# MLP2 (Major latex homologue type2) in Arabidopsis thaliana [Q96274]

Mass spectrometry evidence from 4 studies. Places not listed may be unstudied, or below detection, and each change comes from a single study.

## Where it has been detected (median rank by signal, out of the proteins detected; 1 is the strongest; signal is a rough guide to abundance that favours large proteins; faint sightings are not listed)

- seed [rank 100 of 4600 (2 studies, 32 to 170)]
- whole plant [rank 6000 of 10000 (1 study)]

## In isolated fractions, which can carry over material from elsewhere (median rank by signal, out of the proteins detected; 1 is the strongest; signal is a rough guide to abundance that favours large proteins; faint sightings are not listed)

- seed, monosomes [rank 61 of 6300 (1 study)]
- seed, polysomes [rank 180 of 5300 (1 study)]

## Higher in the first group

- imbibed (48 h) vs after-ripened seeds, monosomal fraction, in seeds of Arabidopsis thaliana accession Cvi-0: 2.1-fold (n=3)
- Cvi-0 vs Col-0, imbibed seeds, monosomal fraction, in seeds of Arabidopsis thaliana accession Cvi-0 vs seeds of Arabidopsis thaliana accession Col-0: 3.1-fold (n=3)

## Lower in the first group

- 48 h vs 26 h after imbibition, in seeds of Arabidopsis thaliana Col-0: 2.3-fold (n=3)
- 72 h vs 48 h after imbibition, in seeds of Arabidopsis thaliana Col-0: 2.1-fold (n=3)